Title: Lipids of control mouse hearts (R403Q-MHC model controls), negative-ion LC-MS

Whole hearts from control mice of a hypertrophic cardiomyopathy study, paired with the R403Q myosin heavy chain model, were excised while beating and snap-frozen ten minutes after a saline injection. Lipid extracts were analysed by LC-MS in negative-ion mode, which captures ethanolamine, inositol, serine and glycerol phospholipids, cardiolipins, ceramides and free fatty acids.

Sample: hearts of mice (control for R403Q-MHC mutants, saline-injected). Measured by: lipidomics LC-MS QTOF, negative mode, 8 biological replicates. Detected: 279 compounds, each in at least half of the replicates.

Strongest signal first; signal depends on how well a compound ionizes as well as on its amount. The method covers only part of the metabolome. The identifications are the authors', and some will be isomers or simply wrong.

Rank,Compound,Found in
1,PE 18:0_22:6,8/8
2,PE P-38:6 or PE O-38:7,8/8
3,PE 38:4,8/8
4,PE 38:6,8/8
5,PE P-40:6 or PE O-40:7,8/8
6,PC 38:6,8/8
7,Oleic acid,8/8
8,Linoleic acid,8/8
9,PI 38:4,8/8
10,PC 40:6,8/8
11,PE P-40:7 or PE O-40:8,8/8
12,PG 34:1,8/8
13,PE P-38:5 or PE O-38:6,8/8
14,PS 40:6,8/8
15,PE O-40:9,8/8
16,PE P-36:4 or PE O-36:5,8/8
17,FA 22:6,8/8
18,PG 36:2,8/8
19,PC 38:4,8/8
20,Cer 38:1;O2,8/8
21,Cer 36:1;O2,8/8
22,PC 36:4,8/8
23,PE 18:1_20:4,8/8
24,PG 35:1,8/8
25,PI 40:6,8/8
26,PC 34:1,8/8
27,Cer 40:2;O2,8/8
28,PC 34:2,8/8
29,PI 38:3,8/8
30,Arachidonic acid,8/8
31,Cer 41:1;O2,8/8
32,PC 36:2,8/8
33,PG 34:2,8/8
34,PE 36:2,8/8
35,PC 40:8,8/8
36,Cer 42:2;O2,8/8
37,PC 36:1,8/8
38,PE P-38:4 or PE O-38:5,8/8
39,PE O-40:7,8/8
40,FA 22:5,8/8
41,FA 20:1,8/8
42,PE O-39:7,8/8
43,PI 36:2,8/8
44,PG 36:1,8/8
45,PE 18:0_22:4,8/8
46,PE P-36:2 or PE O-36:3,8/8
47,PC 32:0,8/8
48,PE 36:4,8/8
49,PC O-38:7,8/8
50,PE P-34:2 or PE O-34:3,8/8
51,Cer 42:1;O2,8/8
52,PE P-40:5 or PE O-40:6,8/8
53,PC 38:5,8/8
54,PE O-37:7,8/8
55,Lauric acid,8/8
56,SM 40:1;O2,8/8
57,PC 40:7,8/8
58,Myristic acid,8/8
59,LPC 18:0,8/8
60,PE 18:0_22:5,8/8
61,PE 18:2_22:6,8/8
62,PC 40:5,8/8
63,PC 36:3,8/8
64,LPC 16:0,8/8
65,SM 42:2;O2,8/8
66,PE O-38:6,8/8
67,Cer 34:1;O2,8/8
68,PI 38:5,8/8
69,PE 34:1,8/8
70,CL 18:2_18:2_18:2_22:6,8/8
71,SM 42:1;O2,8/8
72,SM 34:1;O2,8/8
73,SM 38:1;O2,8/8
74,PE 18:0_20:5,8/8
75,PI 36:4,8/8
76,PE 17:0_22:6,8/8
77,PE P-34:1 or PE O-34:2,8/8
78,PE O-42:7,8/8
79,PC O-38:6,8/8
80,Cer 39:1;O2,8/8
81,Dihomo-gamma-linolenic acid,8/8
82,PI 34:1,8/8
83,PE O-40:5,8/8
84,PE O-38:8,8/8
85,FA 20:2,8/8
86,PE 18:2_18:2,8/8
87,PE 36:3,8/8
88,Cholesterol sulfate,8/8
89,CL 18:2_18:2_18:2_18:2,8/8
90,PE 34:2,8/8
91,SM 41:1;O2,8/8
92,SM 36:1;O2,8/8
93,PE 40:6,8/8
94,CL 18:1_18:2_18:2_18:2,8/8
95,PC 34:0,8/8
96,PI 38:6,8/8
97,Erucic acid,8/8
98,PE 17:0_20:4,8/8
99,PE O-41:7,8/8
100,PE 19:0_22:6,8/8
101,Palmitoleic acid,8/8
102,PI 40:5,8/8
103,Eicosapentaenoic acid,8/8
104,CL 18:1_18:2_18:2_22:6,8/8
105,Linolenic acid,8/8
106,PI 40:4,8/8
107,CL 18:1_20:3_18:2_18:2,8/8
108,PC 38:3,8/8
109,PG 38:2,8/8
110,Cer 18:2;O2/18:0,8/8
111,PG 38:4,8/8
112,PI 34:2,8/8
113,PC O-36:5,8/8
114,PE O-38:7,8/8
115,PE 18:0_20:3,8/8
116,PI 36:3,8/8
117,PE P-36:1 or PE O-36:2,8/8
118,LPE 18:0,8/8
119,PE O-36:4,8/8
120,LPC 22:6,8/8
121,PC 38:2,8/8
122,NAPS 38:4,8/8
123,PE 18:1_20:3,8/8
124,SM 39:1;O2,8/8
125,PS 38:4,8/8
126,PE P-36:5 or PE O-36:6,8/8
127,Margaric acid,8/8
128,PE 16:1_22:6,8/8
129,PG 40:6,8/8
130,NAPE 40:4,8/8
131,PG 44:12,8/8
132,CL 18:1_18:2_18:1_18:2,8/8
133,NAPS 36:2,8/8
134,CL 18:2_18:2_18:2_20:3,8/8
135,PE O-42:8,8/8
136,SM 40:2;O2,8/8
137,PE P-40:4 or PE O-40:5,8/8
138,PG 38:6,8/8
139,PE P-38:2 or PE O-38:3,8/8
140,PC 38:7,8/8
141,PC 40:4,8/8
142,PC 39:6,8/8
143,NAPS 40:5,8/8
144,PG 36:4,8/8
145,PI 39:4,8/8
146,PC O-40:7,8/8
147,FA 24:1,8/8
148,FA 20:3,8/8
149,PC O-38:5,8/8
150,PC 36:5,8/8
151,PC 33:2,8/8
152,CL 18:2_20:5_18:2_22:6,8/8
153,PG 40:8,8/8
154,PC 38:1,8/8
155,SM 42:3;O2,8/8
156,Behenic acid,8/8
157,PC O-40:8,8/8
158,PG 40:7,8/8
159,SM 41:2;O2,8/8
160,PE O-42:9,8/8
161,SM 38:2;O2,8/8
162,PG 35:2,8/8
163,PC 36:6,8/8
164,Cer 42:0,8/8
165,PI 37:4,8/8
166,GlcCer 40:1;O2,8/8
167,CL 18:1_18:2_18:1_20:3,8/8
168,PC 41:6,8/8
169,Cer 34:2;O2,8/8
170,NAPE 35:4,8/8
171,Capric acid,8/8
172,CL 18:1_20:3_18:2_22:6,8/8
173,CL 18:2_22:6_18:2_22:6,8/8
174,PC O-32:0,8/8
175,PE 36:1,8/8
176,CL 18:2_20:3_18:2_22:6,8/8
177,PG 36:3,8/8
178,SM 34:2;O2,8/8
179,LPE 16:0,8/8
180,CL 18:1_20:3_18:2_20:3,8/8
181,GlcCer 38:1,8/8
182,CL 18:1_20:5_18:2_18:2,8/8
183,Myristoleic acid,8/8
184,PC O-34:1,8/8
185,PC O-34:2,8/8
186,PI 40:7,8/8
187,PC 22:6_22:6,8/8
188,PG 32:0,8/8
189,Cer 40:0;O2,8/8
190,CL 18:2_18:2_18:2_18:3,8/8
191,PG 40:5,8/8
192,PE 18:3_22:6,8/8
193,GlcCer 42:1;O2,8/8
194,PC O-36:4,8/8
195,NAPE 37:6,8/8
196,PE 20:3_22:6,8/8
197,CL 18:2_18:2_18:2_20:5,8/8
198,PC O-34:3,8/8
199,PI 38:2,8/8
200,Cer 34:0;O2,8/8
201,PC 35:1,8/8
202,LPC 18:2,8/8
203,LPC 18:1,8/8
204,PC 32:1,8/8
205,Cer 18:1;O2/16:0,8/8
206,PE O-36:5,8/8
207,PE 18:0_20:1,8/8
208,PC 17:1_22:6,8/8
209,PE 20:4_22:6,8/8
210,PC 18:2_22:5,8/8
211,GlcCer 42:2;O2,8/8
212,GlcCer 41:1,8/8
213,PE 38:2,8/8
214,FA 22:2,8/8
215,SM 37:1;O2,8/8
216,Cer 44:1,8/8
217,Cer 33:1;O2,8/8
218,PE O-42:10,8/8
219,PC 39:4,8/8
220,PC 42:6,8/8
221,PC 35:2,8/8
222,PE O-39:8,8/8
223,PC 33:1,8/8
224,CL 18:1_20:3_18:1_20:3,8/8
225,PG 32:1,8/8
226,PC 37:6,8/8
227,PE P-38:3 or PE O-38:4,8/8
228,Cer 43:1,8/8
229,LPE 22:6,8/8
230,PE O-42:6,8/8
231,PC 37:4,8/8
232,PC 34:3,8/8
233,NAPE 36:5,8/8
234,PE 14:0_22:6,8/8
235,PE 18:0_18:0,8/8
236,PE O-34:1,7/8
237,CL 18:1_20:5_18:2_22:6,8/8
238,PC 39:7,8/8
239,SM 39:2;O2,8/8
240,CL 16:0_18:1_18:1_18:2,8/8
241,PC 35:4,8/8
242,GM3 d36:1,8/8
243,PG 44:11,8/8
244,NAPS 42:9,8/8
245,PI 35:2,8/8
246,CL 16:0_18:2_18:1_18:2,8/8
247,PE O-35:5,8/8
248,PE O-40:10,8/8
249,CL 18:1_18:2_18:2_22:5,8/8
250,PI 39:6,8/8
251,Tridecylic acid,8/8
252,SM 32:1;O2,8/8
253,FA 8:0,8/8
254,PC 32:2,8/8
255,Cer 18:1;O2/24:0,8/8
256,PE 16:0_18:3,8/8
257,PC O-38:4,8/8
258,PE O-38:2,8/8
259,SM 42:0;O2,8/8
260,LPC 22:5,8/8
261,CL 18:1_22:6_18:2_22:6,8/8
262,PC 44:11,8/8
263,NAPE 35:3,8/8
264,CL 18:1_18:2_18:2_20:3,8/8
265,PC O-36:3,8/8
266,CL 16:0_18:1_16:0_18:1,8/8
267,CL 18:1_18:2_18:2_18:3,8/8
268,PC O-40:5,8/8
269,Undecylic acid,8/8
270,GM3 d40:1,8/8
271,PC O-36:2,8/8
272,Cer 32:1;O2,8/8
273,HBMP 18:1_18:2_16:0,8/8
274,LPE 18:2,8/8
275,NAPE 38:4,8/8
276,SM 44:2;O2,8/8
277,LPE 20:4,8/8
278,FA 15:1,8/8
279,PC O-41:8,6/8

Docosahexaenoic acid-containing phosphatidylethanolamine (PE 18:0_22:6) and ether-linked PE species, many of them likely plasmalogens, dominate, which fits the DHA-rich membranes of the rodent heart. Free oleic and linoleic acids rank high. Cardiolipins, the inner mitochondrial membrane lipid, are detected mostly as linoleate-rich species.